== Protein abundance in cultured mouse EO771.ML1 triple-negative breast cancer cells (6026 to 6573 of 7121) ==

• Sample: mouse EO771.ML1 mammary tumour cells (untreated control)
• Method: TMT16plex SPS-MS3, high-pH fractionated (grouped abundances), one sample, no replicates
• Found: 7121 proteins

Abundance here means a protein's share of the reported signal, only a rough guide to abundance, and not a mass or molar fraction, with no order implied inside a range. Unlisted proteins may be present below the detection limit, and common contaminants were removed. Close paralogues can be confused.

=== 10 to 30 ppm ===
• 1700066M21Rik
• 1810008A18Rik
• 2310011J03Rik
• 2700097O09Rik
• 3110040N11Rik
• 4732418C07Rik
• 4833439L19Rik
• 4930453N24Rik
• 4932438A13Rik
• 4933427D14Rik
• 6030458C11Rik
• A0A140DKP8, Gag
• Abca2
• Abitram
• Actg1
• Acyp1
• Adcy3
• Adcy9
• Adissp
• Aebp2
• Afap1l1
• Afdn
• AI462493
• AI597479
• Akt2
• Aldh3b1
• Aldh4a1
• Aldh6a1
• Alg8
• Alkbh6
• Amfr
• Amotl1
• Amotl2
• Amz2
• Apba3
• Apex2
• Arrb1
• Arsa
• Atad2b
• Atf1
• Atn1
• Atp13a4
• Atp2b3
• Atp5f1e
• Atp5j2
• Atp5mk
• ATP6
• Atp6v0c
• Atpif1
• Atraid
• Atxn7l1
• AW551984
• Axin1
• Azi2
• B3gnt3
• Bak1
• Bbc3
• BC017158
• Bckdk
• Bcor
• Bdp1
• Bloc1s3
• Blzf1
• Bola2
• Braf
• Brf1
• Brip1
• Btbd2
• Bud13
• Camlg
• Carhsp1
• Casp8ap2
• Castor1
• Castor2
• Cbr2
• Ccdc53
• Ccdc71
• Ccdc85c
• Ccnb1
• Ccnh
• Ccnt2
• Cd320
• Cd40
• Cda
• Cdc42ep5
• Cdipt
• Cdk14
• Cdkn2aipnl
• Cenpp
• Cep128
• Cgas
• Chd9
• Churc1
• Ciao2b
• Cir1
• Cirbp
• Clock
• Cntrob
• Coa5
• Col16a1
• Commd2
• Coq8b
• Cox14
• Crtc1
• Csgalnact2
• Csnk1g1
• Ctnnal1
• Cygb
• Cyp27a1
• Cyth2
• Dad1
• Dcaf15
• Dennd4a
• Dennd6a
• Desi2
• Dgkh
• Dgkz
• Dhtkd1
• Dhx32
• Disp2
• Dlx2
• Dnajb14
• Dom3z
• Dot1l
• Dpf1
• Dpy30
• Dtd2
• Dtl
• Dus4l
• Dync2i2
• E2f8
• Ebag9
• Edem1
• Egfr
• Ehhadh
• Eif4e3
• Eif4ebp2
• Emc10
• Eme1
• Enkd1
• Entpd2
• Erich6b
• Ero1b
• Ero1l
• Errfi1
• Esx1
• Eva1b
• Evc2
• Evi2a
• Evi5
• Extl2
• Fads1
• Fam135a
• Fam160a2
• Fam172a
• Fam48a
• Fam76b
• Fam83d
• Fbxl20
• Fbxo2
• Fdft1
• Ferry3
• Fgfr2
• Fggy
• Fhip1a
• Fhip2b
• Fmc1
• Fopnl
• Foxj2
• Foxo3
• Fra10ac1
• Fxyd5
• Gamt
• Gapdh
• Gchfr
• Gcnt1
• Gdpgp1
• Gfer
• Gk5
• Gm50364
• Gm50478
• Gm7977
• Gnaq
• Golt1b
• Grcc10
• H2bu2
• Hck
• Heca
• Hsh2d
• Hspb11
• Ifi30
• Ift80
• Igsf8
• Il17ra
• Ing1
• Inip
• Irs2
• Isoc1
• Isoc2a
• Itgb3bp
• Itpkc
• Jag1
• Jcad
• Jtb
• Kank1
• Kat6b
• Kdelr1
• Klf3
• Kxd1
• Lamtor5
• Laptm4a
• Lcorl
• Lcp1
• Leng1
• Letmd1
• Lix1l
• Lmo4
• Lpin2
• Lrig2
• Lrig3
• Lrrc42
• Lrrc8a
• Lzts2
• Macrod1
• Maff
• Map3k2
• Map3k3
• Maskbp3
• Mast4
• Mau2
• Mblac1
• Mblac2
• Mbnl2
• Mbnl3
• Mcfd2
• Mcph1
• Mcrip2
• Med11
• Med21
• Med9
• Mettl26
• Mex3d
• Mgrn1
• Mgst1
• Mis12
• Misp
• Mlf1ip
• Mllt3
• Mms22l
• Mmtag2
• Mocs1
• Mpnd
• Mrnip
• Mrpl18
• Mrps16
• Mrs2
• Msantd2
• Mthfs
• Mthfsd
• Mtmr12
• Myc
• Myh11
• Myo19
• N4bp2l2
• Naa20
• Nab1
• Natd1
• Nckipsd
• Ncoa2
• Nd5
• Ndufa3
• Ndufv3
• Neurl4
• Nfia
• Nme6
• Nprl3
• Nudt16
• Nxt1
• Opa3
• Oraov1
• Ormdl1
• Otud6b
• Oxnad1
• P2rx4
• P2rx7
• Pacc1
• Pank3
• Pank4
• Patz1
• Pax6
• Paxip1
• Pbx2
• Pcdhgb1
• Pcgf1
• Pcgf6
• Pcmt1
• Pcyt1b
• Pdcd7
• Pdp2
• Pdss2
• Pdxp
• Pex16
• Pfdn1
• Pgm2l1
• Pgpep1
• Pgrmc1
• Phc3
• Phf12
• Phf20
• Phlpp1
• Pigk
• Pimreg
• Pja1
• Pla2g12a
• Pla2g6
• Plat
• Plekhb2
• Poc1a
• Poc5
• Polr2m
• Polr3k
• Ppp1r12b
• Ppp2r2d
• Ppp2r5b
• Prkag2
• Prkce
• Prkd3
• Prss29
• Psmf1
• Psmg3
• Ptprd
• Pwwp2a
• Pyroxd2
• Rab23
• Rab4a
• Rab6b
• Rabif
• Rabl2
• Rara
• Rbis
• Rbm43
• Rbms3
• Rc3h1
• Rc3h2
• Rel
• Rfx5
• Rhox2g
• Rhox2h
• Rhox4c
• Rimoc1
• Rnf149
• Rp2
• Rps21
• Rps27l
• Rsl24d1
• Rtkn
• Rtp4
• Rwdd2b
• Samd1
• Sap30
• Sbf2
• Scai
• Scd2
• Scrn2
• Sdc2
• Sec11c
• Selenof
• Selenoh
• Selenon
• Senp8
• Sergef
• Setd5
• Sfxn2
• Sh3bgrl3
• Sharpin
• Sigirr
• Slc12a9
• Slc15a4
• Slc25a15
• Slc25a16
• Slc25a17
• Slc25a19
• Slc25a29
• Slc25a30
• Slc25a32
• Slc25a40
• Slc27a1
• Slc30a7
• Slc35a5
• Slc37a2
• Slc38a7
• Slc41a2
• Slc43a2
• Slc44a1
• Slf1
• Smad1
• Smc1b
• Snapc1
• Snrpc
• Snx25
• Socs6
• Sp100
• Sp2
• Spire2
• Spop
• Spred2
• Sptan1
• Sspn
• Ssr3
• Stau2
• Stil
• Stk11
• Stra13
• Sumo1
• Surf1
• Surf4
• Syf2
• Synj2bp
• Synm
• Taf12
• Taf1a
• Taf9
• Tarbp2
• Tbc1d20
• Tbc1d23
• Tbck
• Tbrg1
• Tead1
• Tead4
• Ten1
• Tfap2a
• Tfb1m
• Tfb2m
• Tgfb1
• Tgfb1i1
• Tgfbr3
• Thoc6
• Timm10b
• Tmed3
• Tmed8
• Tmem119
• Tmem126a
• Tmem147
• Tmem160
• Tmem205
• Tmem237
• Tmem245
• Tmem41a
• Tmlhe
• Tmub2
• Tnfaip1
• Tnfrsf1b
• Tnip1
• Tor3a
• Tprn
• Tra2a
• Traf3ip1
• Traf5
• Traf6
• Trappc6b
• Trdmt1
• Trerf1
• Trex1
• Trim30a
• Trip4
• Trit1
• Tsen15
• Tspan3
• Tspan31
• Ttc19
• Ttc3
• Ttc7b
• Ttyh2
• Tubb2b
• Tubgcp4
• Tvp23b
• Ube2a
• Ube2f
• Uckl1
• Ulk1
• Upp1
• Uqcr10
• Usf2
• Usp18
• Usp30
• Usp46
• Usp54
• Utp23
• Uxt
• Vamp3
• Vgll4
• Vsig10
• Wdfy2
• Wdfy3
• Wdr35
• Wdr83
• Xxylt1
• Yipf4
• Yju2b
• Ypel5
• Zbed3
• Zbed6
• Zbtb17
• Zbtb2
• Zbtb41
• Zc3h6
• Zc3hav1l
• Zdhhc2
• Zdhhc6
• Zfand3
• Zfp219
• Zfp334
• Zfp384
• Zfp442
• Zfp64
• Zfp809
• Zfpl1
• Zfpm1
• Znf511
• Znf513
• Znf740
• Znf787
• Znf865

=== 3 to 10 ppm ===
• Elovl5
• Gm4975
• Gramd1b
• H2-T23
• Hint3
• Ifnar1
• Jak3
• Marchf7
• Meak7
• Mospd3
• Mrps21
• Msl2
• Nek4
• Nme4
• Npm3
• Pan2
• Prrg4
• Pyhin1
• Siah1b
• Tmem14c
• Troap
• Tsc22d3
• Vhl
• Ydjc
• Zdhhc17